**Cks1b, Cyclin-dependent kinases regulatory subunit 1 in Mus musculus [P61025]**

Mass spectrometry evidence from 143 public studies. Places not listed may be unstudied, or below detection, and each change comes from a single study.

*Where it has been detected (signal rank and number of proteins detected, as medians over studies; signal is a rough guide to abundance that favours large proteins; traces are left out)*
pancreatic cancer organoids [#280 of 5100 (1 study)]
small cell lung cancer cells [#520 of 5700 (1 study)]
CD4+ T cells [#1000 of 6100 (3 studies, 960 to 2600)]
immortalized bone marrow-derived macrophages [#1100 of 5700 (2 studies, 810 to 1300)]
Hoxb8-FL cells [#870 of 2600 (1 study)]
BMA3.1A7 cells [#1300 of 5500 (1 study)]
J774A.1 cells [#1300 of 5900 (1 study)]
mammary tumor cells [#920 of 2700 (1 study)]
neuroblastoma tumor [#1800 of 8200 (2 studies, 1400 to 2200)]
mIMCD-3 cells [#1400 of 5100 (2 studies, 1300 to 1500)]
Hepa 1-6 cells [#1800 of 7800 (1 study)]
RAW264.7 cells [#1700 of 6200 (1 study)]
retinal progenitor cells [#1600 of 4700 (1 study)]
C2C12 myoblasts [#1000 of 1700 (1 study)]
pancreatic epithelial cells [#1900 of 5400 (1 study)]
MPC3 cells [#1400 of 2500 (1 study)]
BV-2 cells [#2200 of 6200 (3 studies, 1600 to 3800)]
CD8+ T cells [#2300 of 6600 (7 studies, 1100 to 4700)]
somites [#2500 of 7500 (1 study)]
embryonic fibroblasts [#2300 of 6400 (18 studies, middle half 1700 to 3000)]
fibroblasts [#2100 of 4800 (1 study)]
anterior presomitic mesoderm [#2600 of 7500 (1 study)]
MutuDC cells [#2400 of 6400 (1 study)]
lung adenocarcinoma cells [#2300 of 5500 (1 study)]
posterior presomitic mesoderm [#2600 of 7400 (1 study)]
renal proximal tubule cells [#1400 of 2000 (1 study)]
Pfa1 cells [#2000 of 4100 (1 study)]
embryonic stem cells [#2300 of 5000 (20 studies, middle half 2100 to 3000)]
muscle stem cells [#2800 of 6900 (1 study)]
T cells [#2800 of 6800 (2 studies, 2500 to 3000)]
neural stem cells [#2100 of 4000 (3 studies, 1100 to 4200)]
spermatogonia [#2900 of 7300 (1 study)]
head [#2700 of 5800 (1 study)]
B16 cells [#2800 of 5600 (1 study)]
Hoxb8 progenitor cells [#2600 of 4800 (1 study)]
Th2 cells [#3200 of 7100 (1 study)]
iKras PDAC cells [#2800 of 5100 (1 study)]
NIH-3T3 cells [#2800 of 5300 (6 studies, 1400 to 3000)]
Ba/F3 cells [#2800 of 4900 (3 studies, 1900 to 2900)]
kidney [#3400 of 7500 (2 studies, 1500 to 5400)]
E0771 cells [#3100 of 6000 (1 study)]
pluripotent stem cells [#3400 of 7000 (1 study)]
femur [#3300 of 6200 (1 study)]
B16-F10 cells [#3600 of 7400 (1 study)]
testis [#4100 of 9600 (2 studies, 3100 to 5100)]
LM3 cells [#3200 of 5800 (1 study)]
GT1-7 cells [#2700 of 4200 (1 study)]
LLC cells [#3200 of 5500 (1 study)]
kidney medullary cells [#2800 of 4200 (1 study)]
lung tumor [#3000 of 4400 (1 study)]
spermatocytes [#3800 of 7000 (1 study)]
pelvis [#3600 of 6100 (1 study)]
activated splenocytes [#3300 of 5000 (1 study)]
blood progenitor cells [#4200 of 8300 (1 study)]
cardiac outflow tract [#3700 of 6200 (1 study)]
IMG microglial cells [#4200 of 7700 (2 studies, 3800 to 4500)]
bone marrow-derived macrophages [#3800 of 6200 (2 studies, 3400 to 4100)]
Neuro-2a cells [#4100 of 7200 (2 studies, 3300 to 5000)]
ovary [#4300 of 7900 (1 study)]
intestinal epithelial cells [#4200 of 7300 (1 study)]
γδT17 cells [#3900 of 6100 (1 study)]
forearm bone [#4000 of 6400 (1 study)]
CGR8 cells [#3900 of 6000 (1 study)]
cytotoxic T cells [#4100 of 6600 (3 studies, 2200 to 4200)]
hematopoietic progenitor cells [#4200 of 6600 (1 study)]
Th17 cells [#4100 of 6000 (1 study)]
B cells [#4500 of 7500 (1 study)]
spleen [#4800 of 8100 (5 studies, 1600 to 5900)]
ML-1 cells [#4800 of 7100 (1 study)]
thymus [#5200 of 7900 (2 studies, 5100 to 5300)]

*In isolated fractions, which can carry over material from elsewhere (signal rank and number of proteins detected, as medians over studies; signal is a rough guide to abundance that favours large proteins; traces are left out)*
embryonic stem cells, nucleus [#1700 of 6700 (1 study)]
bone marrow, cytoplasm [#2100 of 7300 (1 study)]

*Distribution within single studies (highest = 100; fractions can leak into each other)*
fractions of neural stem cells: cytosol 100, whole 42, nucleus 15

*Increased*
primary B cells from mouse lymph nodes | activated vs naive | quantified only in Activated control (n=3)
B cells purified from lymph nodes of adult C57BL/6 mice | anti-CD40 + IL-4 (40 h) vs naive | quantified only in CD40 + IL-4 (n=3)
B cells purified from lymph nodes of adult C57BL/6 mice | anti-IgM + anti-CD40 + IL-4 (40 h) vs naive | quantified only in IgM + CD40 + IL-4 (n=3)
B cells purified from lymph nodes of adult C57BL/6 mice | anti-IgM + IL-4 (40 h) vs naive | quantified only in IgM + IL-4 (n=3)
FACS-sorted blood progenitor cells from mice | GATA-2 -77 enhancer mutant vs wild type | 1.7x (n=3)
CD8+ T cells from wild-type mice | CD3/CD28 stimulation for 48 h vs not stimulated, Foxk1 knockout | 30x (n=4)
mouse embryonic stem cells (E14TG2a) differentiated towards epiblast-like cells | 24 h of epiblast-like cell induction vs untreated | 1.9x (n=4)
mouse embryonic stem cells (E14TG2a) differentiated towards epiblast-like cells | 48 h of epiblast-like cell induction vs untreated | 2.2x (n=4)
mouse embryonic stem cells (E14TG2a) differentiated towards epiblast-like cells | 72 h of epiblast-like cell induction vs untreated | 1.5x (n=4)
mouse E14Tg2a embryonic stem cells | serum/LIF steady state vs 2iL ground state | 2.1x (n=3)
mouse E14Tg2a embryonic stem cells | 2iL to serum/LIF for 1 day vs 2iL | 1.6x (n=3)
mouse E14Tg2a embryonic stem cells | CHIR99021 only (PD0325901 withdrawn) for 1 day vs 2iL | 1.7x (n=3)
mouse E14Tg2a embryonic stem cells | PD0325901 only (CHIR99021 withdrawn) for 1 day vs 2iL | 2x (n=3)
epiblast-like cells differentiated for 48 h from mouse J1 embryonic stem cells vs naive mouse J1 embryonic stem cells cultured in 2i/LIF | epiblast-like cells (48 h differentiation) vs naive embryonic stem cells, both wild type | 1.5x (n=3)
mouse embryonic stem cell-derived gastruloids | 120 h vs 0 h | 1.8x (n=3)
immortalized bone-marrow-derived macrophages from mice | extracellular lipid IVa vs extracellular Kdo2-lipid A (1 ng/mL, 24 h) | 5.8x (n=3)
immortalized mouse macrophages (wild type) | LPS (6 h) vs untreated | 2.9x (n=3)
immortalized mouse macrophages (wild type) | LPS (24 h) vs untreated | 5.4x (n=3)
immortalized mouse macrophages with CRISPR MARCKS knockout | LPS (6 h) vs untreated, in MARCKS knockout cells | quantified only in KO LPS 6 h (n=3)
immortalized mouse macrophages with CRISPR MARCKS knockout | LPS (24 h) vs untreated, in MARCKS knockout cells | quantified only in KO LPS 24 h (n=3)
right ventricle of mice | Pkp2 conditional knockout vs control | 1.8x (n=5)

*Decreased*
splenic CD23+ B cells from mice, purified and stimulated in vitro | TLR9 ligand added vs none, in wild-type B cells stimulated with anti-IgM and anti-CD40 | 2.5x (n=4)
splenic CD23+ B cells from mice, purified and stimulated in vitro | TLR9 ligand added vs none, in Rock1 knockout B cells stimulated with anti-IgM and anti-CD40 | 2.3x (n=4)
cultured Kras-driven mouse cancer cells (PMXS vector control line) | 24 h starvation vs untreated | 1.3x (n=3)
in vitro activated cytotoxic T lymphocytes from mouse, maintained in IL-2 | Usp30 knockout vs wild type, both restimulated with anti-CD3 for 4.5 h | 1.6x (n=4)
in vitro activated cytotoxic T lymphocytes from mouse, maintained in IL-2 | cycloheximide vs none, during 4.5 h anti-CD3 restimulation, wild type | 1.5x (n=4)
mouse embryonic fibroblasts and early iPSC colonies during reprogramming with Yamanaka factors | CYLD-deficient vs wild-type, day 3 of reprogramming | 3.1x (n=3)
mouse embryonic fibroblasts and early iPSC colonies during reprogramming with Yamanaka factors | CYLD-deficient vs wild-type, day 4 of reprogramming | 2.4x (n=3)
mouse EPP2 pancreatic cancer cells with doxycycline-induced Cas9 | Elp3 knockout vs control, both with 50 nM rapamycin | 1.6x (n=5)
mouse EPP2 pancreatic cancer cells with doxycycline-induced Cas9 | 50 nM rapamycin (40 h) vs DMSO in Ctu1 knockout cells | 1.6x (n=5)
neutrophils differentiated from mouse Hoxb8 cells for 4 days vs mouse Hoxb8 cell-derived progenitors, before differentiation | day 4 neutrophils vs day 0 progenitors, control cells | quantified only in d0 control (n=3)
immortalized bone-marrow-derived macrophages from mice | Pam3CSK4 priming then transfected Kdo2-lipid A vs untreated | quantified only in Untreated (n=3)
J774.2 mouse macrophage cells | Mycobacterium tuberculosis infection (MOI 5, 24 h) vs uninfected | 1.6x (n=3)
kidney of C57BL/6J mice | 4 weeks vs 1 week of age | quantified only in 1 week (n=10)
whole lenses of postnatal day 1 C57BL/6J mice vs whole lenses of embryonic day 15.5 C57BL/6J mice | postnatal day 1 vs embryonic day 15.5, wild type | 2.2x (n=3)
mouse macrophages in culture | Neisseria OMVs (50 µg/mL, 24 h) vs PBS | 4.5x (n=3)
MutuDC dendritic cell line from mouse | CpG vs mock | 1.5x (n=3)
mouse NIH-3T3 fibroblasts | valinomycin with oleic acid vs valinomycin alone | quantified only in Valinomycin (n=3)
RAW264.7-Dox-Cas9 mouse macrophage cells with Cas9 induced by doxycycline | LPS vs untreated, in ROSA control knockout cells | 2.7x (n=3)
sorted male germ cells from mouse testis | zygotene vs leptotene spermatocytes | 3.5x (n=3)
spleen of C57BL/6J mice | 4 weeks vs 1 week of age | 3.4x (n=10)
spleen of C57BL/6J mice | 8 weeks vs 4 weeks of age | 2.5x (n=10)
splenic B cells from adult C57BL/6J mice | fluvastatin pre-treatment vs none, both LPS + IL-4 in normal medium | 2.9x (n=4)

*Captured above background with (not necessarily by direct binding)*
anti-HA pull-downs from mouse B3 pre-B cells | HA-IKZF1 wild-type pull-down vs control cells pull-down | quantified only in IKZF1 wild type (n=3)
biotin-phenol proximity-labeled streptavidin pull-downs from AAV-infected primary mouse cortical neurons | APEX2-CDK3 proximity labeling vs control AAV | quantified only in APEX2-CDK3 (n=3)

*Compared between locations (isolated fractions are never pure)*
mouse neural stem cells | nucleus vs whole cell input | 2.7x lower (n=4)
mouse neural stem cells | nucleus vs cytosol | 5.7x lower (n=4)

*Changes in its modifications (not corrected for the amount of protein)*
Y7 phosphotyrosine (P61025): mouse NMuMG mammary epithelial cells stably expressing the indicated construct | Fgfr2 lacking exon 18 vs full-length Fgfr2 | 2x higher (n=3)